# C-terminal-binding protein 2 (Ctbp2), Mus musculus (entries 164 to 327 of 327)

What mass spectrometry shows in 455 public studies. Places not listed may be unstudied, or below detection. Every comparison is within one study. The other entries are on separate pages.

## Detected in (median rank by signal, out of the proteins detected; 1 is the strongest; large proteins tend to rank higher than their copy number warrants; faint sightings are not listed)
• kidney; no. 2600 of 5800 (17 studies, middle half 2200 to 3200)
• liver-recruited macrophages; no. 2300 of 4600 (1 study)
• small intestine epithelium; no. 2300 of 4200 (2 studies, 1700 to 2900)
• hippocampal CA pyramidal cell layer; no. 2200 of 3800 (1 study)
• GT1-7 cells; no. 2300 of 4200 (1 study)
• paw skin; no. 3000 of 6900 (2 studies, 2900 to 3000)
• right ventricle; no. 2500 of 4900 (2 studies, 2300 to 2700)
• cecum; no. 2300 of 4200 (1 study)
• colon (Mus musculus with Citrobacter rodentium); no. 2500 of 4700 (1 study)
• hippocampal graft (Homo sapiens with Mus musculus); no. 3200 of 7600 (1 study)
• leukemia stem cells; no. 2800 of 6100 (2 studies, 2200 to 3400)
• round spermatids; no. 2800 of 6100 (2 studies, 2400 to 3200)
• thymus; no. 3200 of 7900 (2 studies, 1800 to 4700)
• preCFU-E bone marrow progenitors; no. 2400 of 4400 (1 study)
• left atrium; no. 2700 of 5300 (2 studies, 2300 to 3100)
• back skin; no. 2200 of 3600 (1 study)
• forepaw; no. 2200 of 3500 (1 study)
• granulosa cells; no. 2100 of 3200 (1 study)
• olfactory bulb; no. 2600 of 4800 (2 studies, 1600 to 3700)
• colon epithelium (Mus musculus with Citrobacter rodentium); no. 3000 of 6300 (1 study)
• left ventricle; no. 2600 of 4800 (2 studies)
• colon epithelial cells; no. 2900 of 5800 (4 studies, 1200 to 3400)
• KPK cells; no. 2300 of 3700 (1 study)
• testis; no. 3300 of 7200 (5 studies, 1200 to 5700)
• LM3 cells; no. 2900 of 5800 (1 study)
• cortico-hippocampal neurons; no. 2400 of 4000 (1 study)
• MEF cells; no. 2800 of 5100 (1 study)
• synovial fluid cells; no. 2200 of 3100 (1 study)
• spermatogonia; no. 3000 of 5900 (2 studies, 2800 to 3200)
• gonadal adipose tissue; no. 3100 of 6400 (1 study)
• Hepa 1-6 cells; no. 3100 of 6100 (2 studies, 1900 to 4300)
• small intestine; no. 3000 of 6000 (2 studies, 2600 to 3500)
• KP-1 cells; no. 2400 of 3600 (1 study)
• hypothalamus; no. 3200 of 6700 (4 studies, 720 to 4100)
• dorsal root ganglion; no. 3700 of 8800 (2 studies, 2900 to 4500)
• heart; no. 3000 of 5900 (7 studies, 1500 to 4200)
• lineage-negative bone marrow cells; no. 2500 of 4000 (1 study)
• hippocampus; no. 3100 of 5800 (19 studies, middle half 2700 to 3500)
• Ba/F3 cells; no. 2800 of 4900 (3 studies, 1500 to 3400)
• subcutaneous white adipose tissue; no. 3400 of 7100 (2 studies, 3200 to 3700)
• gonadal white adipocytes; no. 3700 of 7600 (1 study)
• aorta; no. 2800 of 4400 (3 studies, 520 to 2900)
• calvarial osteoblasts; no. 3000 of 4800 (1 study)
• CLU177 cells; no. 2800 of 4100 (1 study)
• liver sinusoidal endothelial cells; no. 3500 of 6500 (1 study)
• striatum; no. 3700 of 7200 (4 studies, 800 to 5100)
• liver; no. 3800 of 7300 (13 studies, middle half 2900 to 5000)
• brain; no. 3600 of 6700 (19 studies, middle half 2900 to 4000)
• forearm bone; no. 3500 of 6400 (1 study)
• fibroblasts; no. 3600 of 6400 (2 studies, 3000 to 4200)
• astrocytes; no. 3700 of 6800 (2 studies, 2600 to 4800)
• epididymal white adipose tissue; no. 3800 of 6700 (2 studies, 3300 to 4200)
• heart left ventricle; no. 3200 of 5000 (1 study)
• forebrain excitatory neurons; no. 3100 of 4700 (1 study)
• pelvis; no. 3600 of 6100 (1 study)
• thalamus; no. 4300 of 8800 (1 study)
• cortex; no. 3800 of 6700 (1 study)
• mini-oocytes; no. 3600 of 6000 (1 study)
• B16-F10 cells; no. 4000 of 7400 (1 study)
• mast cells; no. 3800 of 6600 (1 study)
• natural killer cells; no. 3200 of 4600 (1 study)
• cardiomyocytes; no. 3500 of 5500 (1 study)
• diaphragm; no. 3700 of 6100 (1 study)
• skin fibroblasts; no. 3500 of 5400 (1 study)
• ML-1 cells; no. 4100 of 7100 (1 study)
• C2C12 myotubes; no. 3600 of 5400 (2 studies, 2500 to 4600)
• cerebral cortex; no. 4200 of 6900 (6 studies, 1500 to 4900)
• femur; no. 4100 of 6200 (1 study)
• blood myeloid cells; no. 4000 of 6000 (1 study)
• pancreatic islets; no. 4300 of 7000 (2 studies, 3700 to 4900)
• adipose tissue; no. 4200 of 6500 (1 study)
• bone marrow inflammatory monocytes; no. 4300 of 6700 (1 study)
• Th2 cells; no. 4700 of 7100 (1 study)

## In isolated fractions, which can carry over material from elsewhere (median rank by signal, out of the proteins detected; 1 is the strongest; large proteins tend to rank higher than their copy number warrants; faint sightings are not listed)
• stem cells, chromatin; no. 190 of 4300 (1 study)
• retina, membranes; no. 190 of 2600 (2 studies, 130 to 240)
• embryonic stem cells, chromatin; no. 220 of 3700 (4 studies, 140 to 690)
• embryonic stem cells, nuclear extract; no. 220 of 3200 (2 studies, 200 to 240)
• epiblast stem cells, chromatin; no. 350 of 4000 (1 study)
• early differentiated embryonic stem cells, chromatin; no. 360 of 4200 (1 study)
• embryonic stem cells, cytosol; no. 380 of 3300 (1 study)
• embryonic stem cells, nucleus; no. 490 of 4200 (3 studies, 470 to 680)
• striatum, synaptosomes; no. 850 of 7800 (1 study)
• heart left ventricle, soluble fraction; no. 800 of 5500 (1 study)
• brain endothelial cells, extracellular vesicles; no. 770 of 4900 (1 study)
• SCLC cells, extracellular vesicles; no. 650 of 2300 (1 study)
• iKras PDAC cells, RNA-bound proteins (OOPS interface); no. 640 of 2200 (1 study)
• brain microvessels, microvascular fragments; no. 1400 of 9100 (1 study)
• retina outer nuclear layer, outer nuclear layer; no. 830 of 3200 (1 study)
• RAW264.7 cells, phagosomes; no. 780 of 2800 (1 study)
• liver, extracellular matrix; no. 800 of 2800 (1 study)
• cancer-associated fibroblasts, culture medium; no. 900 of 3400 (1 study)
• pluripotent stem cells, chromatin; no. 1200 of 5600 (1 study)
• lung, nuclear extract; no. 1400 of 7400 (1 study)
• embryonic fibroblasts, membranes; no. 1100 of 3700 (1 study)
• bone marrow, cytoplasm; no. 1600 of 7300 (1 study)
• small intestinal epithelial cells, cytosol; no. 1300 of 4900 (1 study)
• C2C12 cells, nucleus; no. 1700 of 5800 (1 study)
• kidney, nuclear extract; no. 1900 of 7200 (1 study)

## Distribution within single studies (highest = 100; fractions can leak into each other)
• mesangial cells 100, glomerular endothelial cells 89, podocytes 37
• microglia 100, cultured microglia 45, BV-2 cells 23
• cerebellum 100, hippocampus 35, cerebral cortex 20
• lung 100, stomach 92, large intestine 92, spleen 81, down to heart 34
• cerebellum 100, septum 50, olfactory bulb 49, hippocampus 47, down to frontal cortex 23
• cone photoreceptors 100, rod photoreceptors 90, retina 18
• fractions of 4T1 cells: small extracellular vesicles 100, large extracellular vesicles 79, 2800 g pellet 53, blebbisomes 37, down to motile vesicles 24

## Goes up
• secreted proteins in concentrated culture supernatant of mouse 9091 pancreatic cancer cells | trametinib plus nintedanib (3 days) vs untreated | 2.7-fold (n=3)
• secreted proteins in concentrated culture supernatant of mouse 9091 pancreatic cancer cells | trametinib plus nintedanib (7 days) vs untreated | 3.2-fold (n=3)
• blastocysts from C57BL/6J female x PWK/PhJ male mice, cultured in vitro from 8-cell embryos vs full-grown oocytes of C57BL/6J female mice | blastocyst vs full-grown oocyte | quantified only in Blastocyst (n=2)
• mouse CD8 T cells activated and expanded in culture for 8 days | SGC-0946 vs DMSO | quantified only in SGC-0946 (n=4)
• mouse embryonic fibroblasts and early iPSC colonies during reprogramming with Yamanaka factors | day 3 vs day 0 of reprogramming, wild-type | 1.6-fold (n=3)
• mouse embryonic stem cells (E14TG2a) differentiated towards epiblast-like cells | 24 h of epiblast-like cell induction vs untreated | 1.5-fold (n=4)
• mouse embryonic stem cells (E14TG2a) differentiated towards epiblast-like cells | 48 h of epiblast-like cell induction vs untreated | 1.6-fold (n=4)
• mouse embryonic stem cells (E14TG2a) differentiated towards epiblast-like cells | 72 h of epiblast-like cell induction vs untreated | 1.5-fold (n=4)
• mouse E14Tg2a embryonic stem cells | serum/LIF steady state vs 2iL ground state | 2.2-fold (n=3)
• mouse E14Tg2a embryonic stem cells | epiblast-like stem cells (72 h) vs 2iL ground state | 1.9-fold (n=3)
• mouse E14Tg2a embryonic stem cells | 2iL to serum/LIF for 1 day vs 2iL | 2.2-fold (n=3)
• mouse E14Tg2a embryonic stem cells | 2iL to serum/LIF for 3 days vs 2iL | 2-fold (n=3); this study has 2 more such comparisons
• mouse HL-1 cardiomyocyte cells | hypoxia (10% O2) 48 h vs normoxia | 2.7-fold (n=3)
• kidney of adult mice | unilateral ureteral obstruction vs sham operation | 1.7-fold (n=5)
• kidney of 21-month-old male C57BL/6J mice | young plasma sEV injection vs PBS injection | 1.4-fold (n=4)
• liver of male C57BL/6 mice | CCl4 vs olive oil control | 1.9-fold (n=3)
• mouse NIH-3T3 fibroblasts | valinomycin with oleic acid vs valinomycin alone | quantified only in Valinomycin + oleic acid (n=3)
• oocytes isolated from mouse ovaries | postnatal day 5 vs day 2 | 1.8-fold (n=6)
• pancreatic islets of female mice | beta-cell Vps41 knockout vs floxed control | 2.1-fold (n=3)
• sorted male germ cells from mouse testis | early pachytene vs zygotene spermatocytes | 1.8-fold (n=3)

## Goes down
• cultured mouse cells with mutant ZNG1 vs cultured mouse cells with wild-type ZNG1 | ZNG1 mutant vs wild type, both with Beng50 | 1.5-fold (n=4)
• 46C mouse embryonic stem cells | 2i + LIF medium vs serum + LIF medium | 1.5-fold (n=2)
• kidney of C57BL/6J mice | 4 weeks vs 1 week of age | 2.3-fold (n=10)
• Slc33a1 knockout KPK mouse lung cancer cells | Slc33a1 knockout with empty vector vs Slc33a1 cDNA add-back | 1.4-fold (n=3)
• liver of male C57BL/6 mice | NPLC0393 vs no NPLC0393, both with CCl4 | 1.6-fold (n=3)
• retinas of young adult C57BL/6J mice raised in the dark until P28 then in cyclic light | rd10 retinal degeneration vs wild type | 1.5-fold (n=6)
• spleen of C57BL/6J mice | 4 weeks vs 1 week of age | 1.6-fold (n=10)

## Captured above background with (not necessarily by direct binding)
• anti-GR ChIP pull-downs from mouse embryonic fibroblasts | anti-GR pull-down vs IgG pull-down, in wild-type cells | quantified only in wild-type GR (n=3)
• anti-FLAG pull-downs from mouse embryonic fibroblasts | HDAC1-FLAG pull-down vs control pull-down | quantified only in HDAC1-FLAG (n=4)
• streptavidin pull-downs of EdU-labelled DNA-bound proteins from murine polyomavirus-infected C57 mouse embryonic fibroblasts | EdU pulse-chase (2 h) vs DMSO control with 2 h chase | 4.5-fold (n=5)
• streptavidin pull-downs from mouse embryonic stem cells stably expressing BirA* fusion proteins | BirA*-LSD1 pull-down vs BirA*-NLS, before retinoic acid | 8.7-fold (n=4)
• streptavidin pull-downs from mouse embryonic stem cells stably expressing BirA* fusion proteins | BirA*-LSD1 pull-down vs BirA*-NLS, retinoic acid for 24 h | 19-fold (n=4)
• streptavidin pull-downs from mouse embryonic stem cells stably expressing BirA* fusion proteins | BirA*-LSD1 pull-down vs BirA*-NLS, retinoic acid for 66 h | 29-fold (n=4)
• anti-TET1 ChIP-MS pull-downs from mouse embryonic stem cells grown in serum plus LIF | TET1 pull-down from wild-type cells vs Tet1 knockout cells | 6.6-fold (n=3)
• control-antibody and anti-ESRRB chromatin immunoprecipitates from crosslinked mouse E14 embryonic stem cells | anti-ESRRB IP vs control antibody IP, asynchronous cells | 28-fold (n=3)
• ChIP pull-downs of crosslinked chromatin from mouse R1E embryonic stem cells | TRF2 ChIP vs IgG ChIP | 4.3-fold (n=4)
• streptavidin pull-downs from nuclear extracts of mouse embryonic stem cells | biotin-MBD2a pull-down vs control pull-down | 7-fold (n=3)
• anti-FLAG pull-downs from Hdac1/2 double-knockout mouse embryonic stem cells | wild-type HDAC1-Flag pull-down vs no-rescue control pull-down | quantified only in HDAC1 WT (n=4)
• anti-mAID pull-downs from nuclear extracts of mouse embryonic stem cells with endogenous BRD2-mAID-V5 | BRD2 (anti-mAID) pull-down vs IgG control | quantified only in BRD2 pull-down (n=3)
• anti-DDX41 or IgG immunoprecipitates from mouse retina | anti-DDX41 pull-down from wild-type vs IgG control pull-down | 13-fold (n=4)
• anti-EED pull-downs from mouse trophoblast stem cells | EED pull-down from wild-type vs Eed knockout cells | 14-fold (n=3)

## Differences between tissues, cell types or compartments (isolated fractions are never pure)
• extracellular vesicles from mouse 4T1 breast cancer cells | MoVes vs small EVs | 3.8-fold lower (n=3)
• extracellular vesicles from mouse 4T1 breast cancer cells | MoVes vs large EVs | 3.9-fold lower (n=3)
• Mus musculus | brain capillary fraction vs whole brain lysate | 2.9-fold higher (n=4)
• Mus musculus | isolated brain endothelial cells vs full brain tissue | 5.6-fold higher (n=4)
• Mus musculus synaptic membranes | cerebellum vs hippocampus, males | 5.8-fold higher (n=4)
• Mus musculus | cerebellum vs frontal cortex | 3.6-fold higher (n=8)
• Mus musculus | dorsal spinal cord vs dorsal root ganglia | 1.8-fold higher (n=6)
• FACS-sorted cells from mouse embryonic stem cell-derived gastruloids | RFP-positive vs reporter-negative cells | 1.7-fold lower (n=3)
• Mus musculus | villi vs crypts, both pair-fed | 2-fold lower (n=7)
• Mus musculus nuclear extract | kidney vs liver, ZT7 | 2.7-fold higher (n=3)
• Mus musculus nuclear extract | kidney vs liver, ZT10 | 3.9-fold higher (n=3)
• Mus musculus | liver vs brain | 1.4-fold lower (n=2)
• Mus musculus nuclear extract | lung vs liver, ZT7 | 2.7-fold higher (n=3)
• Mus musculus nuclear extract | lung vs liver, ZT10 | 3.7-fold higher (n=3)
• mouse neural stem cells | nucleus vs whole cell input | 1.6-fold higher (n=4)
• Mus musculus | podocytes vs endothelial cells | 2.4-fold lower (n=5)
• Mus musculus | outer nuclear layer vs photoreceptor segments, in control mice | 7.2-fold higher (n=6)
• heart tissue of mice | right atrium vs right ventricle | 1.9-fold higher (n=3)